## L-aspartate oxidase (nadB) in Escherichia coli

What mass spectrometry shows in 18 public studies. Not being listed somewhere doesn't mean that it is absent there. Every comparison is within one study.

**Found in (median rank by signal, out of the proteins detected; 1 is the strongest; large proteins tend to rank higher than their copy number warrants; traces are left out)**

  cultured cells	no. 690 of 1600 (15 studies, middle half 500 to 880)
  biofilm	no. 1700 of 2500 (1 study)

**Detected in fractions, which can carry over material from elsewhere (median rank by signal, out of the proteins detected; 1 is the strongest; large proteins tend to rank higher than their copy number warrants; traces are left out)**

  cultured cells, protein aggregates	no. 510 of 2400 (1 study)

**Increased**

  hfq deletion vs wild type — Escherichia coli K-12 MG1655 cells grown in Gutnick minimal medium and nitrogen-starved for 24 h — 1.5-fold (n=3)
  glucose plus casamino acids vs glucose only, wild type — Escherichia coli BW25113 cells grown in M9 minimal medium — 1.9-fold (n=3)
  glucose plus casamino acids vs glucose only, argR deletion — Escherichia coli BW25113 cells grown in M9 minimal medium — 2.5-fold (n=3)
  glucose plus casamino acids vs glucose only, strain LY177 — Escherichia coli cells grown in M9 minimal medium — 1.8-fold (n=3)

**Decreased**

  editing-deficient IleRS vs wild-type IleRS, both with clpB deletion and valine added — Escherichia coli K-12 cells — 1.8-fold (n=4)
  editing-deficient IleRS vs wild-type IleRS, both with clpB deletion and norvaline added — Escherichia coli K-12 cells — 2.1-fold (n=4)
  valine added vs no addition, editing-deficient IleRS — Escherichia coli K-12 cells — 1.7-fold (n=4)
  aerobic vs anaerobic growth, wild type — uropathogenic Escherichia coli CFT073 cells grown in MOPS glucose minimal medium — 2.2-fold (n=3)
  Resc4 expression vs natural metC expression — soluble fraction of E. coli delta metC cells grown in minimal medium to stationary phase — 1.5-fold (n=3)
  0.05 mM IPTG vs no IPTG, phaB plasmid — engineered E. coli strain MX203 cultures — 2.8-fold (n=3)
  0.5 mM IPTG vs no IPTG, phaB plasmid — engineered E. coli strain MX203 cultures — 2.3-fold (n=3)

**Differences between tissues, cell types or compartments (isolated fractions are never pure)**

  Tris/Triton X-100-soluble fraction vs Tris-soluble fraction — Escherichia coli K-12 MG1655 cells grown in LB to early stationary phase — quantified only in Triton-soluble (n=3)
  outer membrane vesicles vs parent whole bacteria — Escherichia coli cultured cells — 3.4-fold higher (n=3)